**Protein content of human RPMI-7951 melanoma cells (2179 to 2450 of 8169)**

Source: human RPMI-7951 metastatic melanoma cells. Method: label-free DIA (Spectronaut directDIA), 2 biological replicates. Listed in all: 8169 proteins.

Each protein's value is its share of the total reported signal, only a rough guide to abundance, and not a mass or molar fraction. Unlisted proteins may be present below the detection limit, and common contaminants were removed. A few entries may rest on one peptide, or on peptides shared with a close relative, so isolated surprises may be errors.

NOLC1: 66 ppm; COL1A1: 66 ppm; ESF1: 66 ppm; NDUFB2: 66 ppm; IDH3B: 66 ppm; MIA3: 66 ppm; ROMO1: 66 ppm; HINT2: 66 ppm; NCAPD2: 66 ppm; MTSS1: 66 ppm; NOL6: 66 ppm; MT2A: 66 ppm; KSR1: 66 ppm; OSTF1: 66 ppm; GRSF1: 65 ppm; TRIR: 65 ppm; UBE4A: 65 ppm; ALG11: 65 ppm; EXOSC10: 65 ppm; GOLT1B: 65 ppm; ACO1: 65 ppm; DKC1: 65 ppm; AGPAT1: 65 ppm; GPAA1: 65 ppm; TBL3: 65 ppm; THOP1: 65 ppm; WDR75: 65 ppm.
DPP3: 65 ppm; GALNT12: 65 ppm; RRP9: 65 ppm; NENF: 65 ppm; CLPB: 65 ppm; RFC5: 65 ppm; CWC15: 65 ppm; UBXN4: 65 ppm; CCDC134: 65 ppm; YAP1: 65 ppm; ADNP: 65 ppm; NCAPG: 65 ppm; RBM15: 65 ppm; USP11: 65 ppm; IMP3: 65 ppm; PLCB3: 65 ppm; TSG101: 65 ppm; PFDN5: 64 ppm; TPD52: 64 ppm; PIGK: 64 ppm; ALDH3A2: 64 ppm; ITGA2: 64 ppm; SCYL1: 64 ppm; MACROD1: 64 ppm; RBM12B: 64 ppm; HMBS: 64 ppm; RAB22A: 64 ppm.
RNASET2: 64 ppm; TSKS: 64 ppm; BASP1: 64 ppm; NHLRC2: 64 ppm; POLR2A: 64 ppm; RFTN1: 64 ppm; DIABLO: 64 ppm; GCAT: 64 ppm; UBA5: 64 ppm; PDS5B: 64 ppm; SAR1B: 64 ppm; MRI1: 64 ppm; TSNAX: 64 ppm; SEC63: 64 ppm; SCCPDH: 64 ppm; SLC25A10: 64 ppm; ACACA: 64 ppm; CTDSPL2: 63 ppm; RRP1B: 63 ppm; CHID1: 63 ppm; S100B: 63 ppm; TMEM41B: 63 ppm; MX1: 63 ppm; PBK: 63 ppm; MARCKSL1: 63 ppm; PPP2CA: 63 ppm; CEPT1: 63 ppm.
ZMPSTE24: 63 ppm; LAMTOR5: 63 ppm; SMAP: 63 ppm; DIAPH1: 63 ppm; EXOC4: 63 ppm; RBM42: 63 ppm; FKBP14: 63 ppm; MAPK14: 63 ppm; CDK5RAP3: 63 ppm; TMED2: 63 ppm; ZNRD2: 63 ppm; LIN7C: 63 ppm; MTCH1: 63 ppm; GUK1: 63 ppm; MAP1S: 63 ppm; MEMO1: 63 ppm; POLD1: 63 ppm; MAPK3: 63 ppm; SUPT4H1: 63 ppm; ITGA1: 63 ppm; PSME4: 63 ppm; TRIM63: 63 ppm; ISCU: 63 ppm; KDM1A: 62 ppm; DBR1: 62 ppm; LEMD2: 62 ppm; SH3BP4: 62 ppm.
ATP2C1: 62 ppm; BRD4: 62 ppm; CFDP1: 62 ppm; GTPBP4: 62 ppm; PPIC: 62 ppm; DBT: 62 ppm; ASAH1: 62 ppm; EMC8: 62 ppm; ATP6V1F: 62 ppm; ARL1: 62 ppm; NHERF1: 62 ppm; SEC24A: 62 ppm; PAK1IP1: 62 ppm; GOLGB1: 62 ppm; LARP1: 62 ppm; VSNL1: 62 ppm; TMBIM1: 62 ppm; ARMC10: 62 ppm; EIF2B5: 62 ppm; ENDOD1: 62 ppm; ACAP2: 61 ppm; PDE4D: 61 ppm; POLR2C: 61 ppm; PDS5A: 61 ppm; MTA1: 61 ppm; ADSL: 61 ppm; NFIC: 61 ppm.
SCAF8: 61 ppm; MRPL2: 61 ppm; SPOUT1: 61 ppm; CLPTM1: 61 ppm; SLC30A7: 61 ppm; OSGEP: 61 ppm; NCK1: 61 ppm; TJP1: 61 ppm; PAF1: 61 ppm; CCDC25: 61 ppm; TIMP3: 61 ppm; SHC1: 61 ppm; RAP1A: 61 ppm; STIM1: 60 ppm; COPS7B: 60 ppm; NT5DC2: 60 ppm; RAB3GAP2: 60 ppm; DDX50: 60 ppm; MT-ND6: 60 ppm; MRPS2: 60 ppm; UQCRQ: 60 ppm; CDK6: 60 ppm; SMIM20: 60 ppm; PPIE: 60 ppm; GCSH: 60 ppm; GPX4: 60 ppm; CNPY4: 60 ppm.
ARID1A: 60 ppm; GBP1: 60 ppm; SCAF4: 60 ppm; ADISSP: 60 ppm; PPP1R10: 60 ppm; SYAP1: 60 ppm; NOL11: 60 ppm; MYO1E: 60 ppm; LARP4B: 60 ppm; NAA10: 60 ppm; PRRC2B: 60 ppm; CDK5: 59 ppm; TRMT6: 59 ppm; GYG1: 59 ppm; RING1: 59 ppm; CDC73: 59 ppm; STRN: 59 ppm; AAK1: 59 ppm; SUGP2: 59 ppm; PAN2: 59 ppm; TPBG: 59 ppm; ECPAS: 59 ppm; HMGN2: 59 ppm; RBPMS: 59 ppm; LYPLA2: 59 ppm; DENR: 59 ppm; PGM5: 59 ppm.
LRRC40: 59 ppm; MIX23: 59 ppm; PDCD4: 59 ppm; SLC25A20: 59 ppm; UACA: 59 ppm; KHNYN: 59 ppm; DAB2: 59 ppm; PDXK: 59 ppm; MPI: 59 ppm; LSM14A: 59 ppm; SMARCD2: 58 ppm; SNAP29: 58 ppm; NDUFA7: 58 ppm; SLC16A1: 58 ppm; CTHRC1: 58 ppm; LIG3: 58 ppm; ARFGAP3: 58 ppm; OVCA2: 58 ppm; LGMN: 58 ppm; SNTB1: 58 ppm; SUMO2: 58 ppm; AATF: 58 ppm; ADGRE5: 58 ppm; CDC42EP1: 58 ppm; XPO7: 58 ppm; POR: 58 ppm; TMED1: 58 ppm.
PGM2L1: 58 ppm; DNTTIP2: 58 ppm; BCKDHA: 58 ppm; CHRAC1: 58 ppm; RAB35: 58 ppm; PRRC2A: 58 ppm; GSDME: 58 ppm; PITRM1: 58 ppm; CENPB: 58 ppm; NCSTN: 58 ppm; VPS4A: 58 ppm; UBE2E3: 58 ppm; KDM1B: 58 ppm; NTMT1: 58 ppm; BCL2L13: 58 ppm; RBMS3: 58 ppm; NDUFB6: 58 ppm; MCFD2: 58 ppm; MRPL55: 57 ppm; FRG2: 57 ppm; UQCC2: 57 ppm; MRPS6: 57 ppm; SEPTIN8: 57 ppm; ENG: 57 ppm; TGFBI: 57 ppm; ALDH2: 57 ppm; ISG15: 57 ppm.
GFUS: 57 ppm; RAMAC: 57 ppm; GNA13: 57 ppm; SUPV3L1: 57 ppm; FDXR: 57 ppm; PRPF3: 57 ppm; UTP14A: 57 ppm; DDRGK1: 57 ppm; LMAN2L: 57 ppm; SMCHD1: 57 ppm; VAT1L: 57 ppm; FTSJ3: 57 ppm; CMTR1: 57 ppm; YTHDC1: 57 ppm; MVD: 57 ppm; WDR3: 57 ppm; TUBA4A: 57 ppm; SYMPK: 57 ppm; CMC1: 57 ppm; LPXN: 57 ppm; ENY2: 57 ppm; BCKDHB: 57 ppm; NUBP2: 57 ppm; GAA: 56 ppm; RFC3: 56 ppm; NOL10: 56 ppm; ALDH16A1: 56 ppm.
NCOA5: 56 ppm; ABCB7: 56 ppm.